Mus musculus Tmem35a – Novel acetylcholine receptor chaperone [Q9D328]

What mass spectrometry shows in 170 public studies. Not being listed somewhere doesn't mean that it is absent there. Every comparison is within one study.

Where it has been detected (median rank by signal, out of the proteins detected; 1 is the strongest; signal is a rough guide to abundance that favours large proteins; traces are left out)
primary neurons | #160 of 9200 (1 study)
cortical neurons | #700 of 5500 (7 studies, 380 to 4100)
cultured hippocampal neurons | #890 of 4400 (1 study)
brainstem | #1100 of 5000 (2 studies, 790 to 1300)
forebrain excitatory neurons | #1000 of 4700 (1 study)
retina | #1100 of 4500 (10 studies, middle half 740 to 1900)
neural retina | #1500 of 6200 (2 studies, 1100 to 1900)
dorsal root ganglion | #1800 of 7900 (3 studies, 1300 to 2400)
testis | #1700 of 6600 (6 studies, 440 to 2900)
hypothalamus | #1700 of 6700 (4 studies, 310 to 3600)
rod photoreceptors | #690 of 1100 (1 study)
brain endothelial cells | #1600 of 5800 (2 studies, 1400 to 1800)
cerebellum | #1700 of 5700 (6 studies, 1000 to 2800)
mixed forebrain culture | #1300 of 3300 (1 study)
cerebral cortex | #1800 of 5600 (10 studies, middle half 1500 to 3200)
cortex | #1900 of 5400 (2 studies, 970 to 2700)
hippocampal neurons | #2200 of 7300 (2 studies, 420 to 4000)
thalamus | #2400 of 8800 (1 study)
dentate gyrus granule cell layer | #1600 of 3700 (1 study)
cardiomyocytes | #2000 of 5500 (1 study)
corpus callosum | #1900 of 5100 (2 studies, 1700 to 2200)
spinal cord | #1600 of 3400 (4 studies, 920 to 2000)
hippocampus | #2000 of 4900 (24 studies, middle half 1300 to 2500)
striatum | #2400 of 6700 (4 studies, 1600 to 4200)
olfactory bulb | #1800 of 3600 (1 study)
embryonic cerebral cortex | #2300 of 6200 (2 studies, 930 to 3700)
brain | #2300 of 5800 (29 studies, middle half 1600 to 2900)
cortical cultures (Mus musculus with Human alphaherpesvirus 1) | #2000 of 4100 (1 study)
right ventricle | #2100 of 4800 (2 studies, 1700 to 2600)
cortical cultures | #2000 of 4200 (1 study)
spleen | #2800 of 7800 (8 studies, middle half 2300 to 3300)
heart left ventricle | #2300 of 5000 (3 studies, 1700 to 3000)
spinal cord stem cell cultures | #2900 of 7700 (1 study)
ovary | #3000 of 6900 (2 studies, 2600 to 3500)
heart | #2400 of 4500 (10 studies, middle half 2100 to 2700)
hippocampal CA pyramidal cell layer | #2200 of 3800 (1 study)
prefrontal cortex | #2900 of 5600 (4 studies, 2200 to 3900)
cortico-hippocampal neurons | #2400 of 3800 (1 study)
cortical astrocytes | #3200 of 6500 (1 study)
left ventricle | #2900 of 4800 (3 studies, 2000 to 3300)
forebrain | #3700 of 7600 (1 study)
pancreatic islets | #4000 of 8500 (2 studies, 3600 to 4500)
nucleus accumbens | #3300 of 5400 (1 study)
Th17 cells | #3600 of 6000 (1 study)
round spermatids | #3500 of 5200 (1 study)
sciatic nerve | #4500 of 7000 (3 studies, 4500 to 4800)
kidney | #4900 of 7800 (2 studies, 4500 to 5200)
embryo head | #4800 of 7400 (1 study)
thoracic aorta | #5100 of 7900 (1 study)
lung | #5700 of 8800 (2 studies, 5600 to 5800)

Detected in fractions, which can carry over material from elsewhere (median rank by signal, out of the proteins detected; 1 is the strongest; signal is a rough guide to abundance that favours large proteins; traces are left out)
cortical neuron soma, soma | #580 of 5800 (1 study)
brain, extracellular vesicles | #670 of 3700 (1 study)
cortical neuron neurites, neurites | #930 of 4500 (1 study)
cerebellum, synaptic membranes | #830 of 3000 (1 study)
prefrontal cortex, synaptic membranes | #850 of 3100 (1 study)
frontal cortex, synaptosomes | #890 of 3100 (1 study)
striatum, synaptic membranes | #890 of 3000 (1 study)
brain and spinal cord, myelin | #1300 of 4400 (1 study)
hippocampus, synaptosomes | #1600 of 5600 (2 studies, 860 to 2300)
striatum, synaptosomes | #1900 of 7800 (1 study)
cerebral cortex, synaptosomes | #2300 of 8100 (1 study)

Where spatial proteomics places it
endoplasmic reticulum | cortical neurons, primary neurons

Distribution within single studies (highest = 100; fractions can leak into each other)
brain 100, kidney 19, liver 11
brain 100, spleen 56, stomach 12
dorsal root ganglion 100, dorsal spinal cord 85, sciatic nerve 22

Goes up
CYLD-deficient vs wild-type, day 3 of reprogramming, in mouse embryonic fibroblasts and early iPSC colonies during reprogramming with Yamanaka factors: 1.9x (n=3)
E15.5 vs E14, in neocortex lysate of CD-1 mice: 2.9x (n=3)
E17 vs E15.5, in polysome fraction from neocortex of CD-1 mice: 1.7x (n=3)

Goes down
4 weeks vs 1 week of age, in brain of C57BL/6J mice: 2x (n=9)
wild-type C. rodentium-attached cells (6 dpi) vs uninfected, in EpCAM+ colonic epithelial cells sorted from distal colon of C57BL/6 mice: 2x (n=3)
CRM12 C. rodentium-attached cells (6 dpi) vs uninfected, in EpCAM+ colonic epithelial cells sorted from distal colon of C57BL/6 mice: 1.5x (n=3)
Rbm20 knockout vs wild type, in NP-40 soluble fraction of left ventricles of 14-17 week old mice: 1.8x (n=4)
old (20 months) vs young (3 months), in left atrium of male C57BL/6J mice: 1.9x (n=5)
old (20 months) vs young (3 months), in left ventricle of male C57BL/6J mice: 2.9x (n=5)
high-fat diet, L-NAME and chronic hypoxia vs standard chow diet, in left ventricle of adult mice: 1.8x (n=5)
old (20 months) vs young (3 months), in right atrium of male C57BL/6J mice: 1.6x (n=5)
old (20 months) vs young (3 months), in right ventricle of male C57BL/6J mice: 2.6x (n=5)
old (20 months) vs young (3 months), in ventricular septum of male C57BL/6J mice: 3.9x (n=5)

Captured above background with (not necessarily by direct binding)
PSD95 intrabody-TurboID vs control TurboID, in biotinylated proteins captured from hippocampal CA1 pyramidal neurons of mice: 2.3x (n=4)
anti-α1 IP vs anti-Gria2/3 control IP, in immunoprecipitates from mouse hippocampus extract: 10x (n=4)
anti-α5 IP vs anti-Gria2/3 control IP, in immunoprecipitates from mouse hippocampus extract: 3.6x (n=4)
anti-α1 IP vs anti-Gria2/3 control IP, in immunoprecipitates from mouse olfactory bulb extract: 4.6x (n=4)

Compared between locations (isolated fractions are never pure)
brain capillary fraction vs whole brain lysate, in Mus musculus: 4.7x lower (n=4)
GFP-positive interneurons vs GFP-negative cells, both from sham mice, in Mus musculus: 3.4x higher (n=6)
GFP-positive interneurons vs GFP-negative cells, both sham, in Mus musculus: 4.4x higher (n=6)
kidney vs brain, in Mus musculus: 5.3x lower (n=2)
liver vs brain, in Mus musculus: 9x lower (n=2)
nucleus vs cytosol, in mouse neural stem cells: 2.2x higher (n=4)

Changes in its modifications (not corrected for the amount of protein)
S148 phosphorylation (Q9D328): pilocarpine-induced status epilepticus vs mock treatment, both 4 h after, diazepam given to both, in hippocampus of adult male C57BL/6N mice: 1.7x higher (n=4)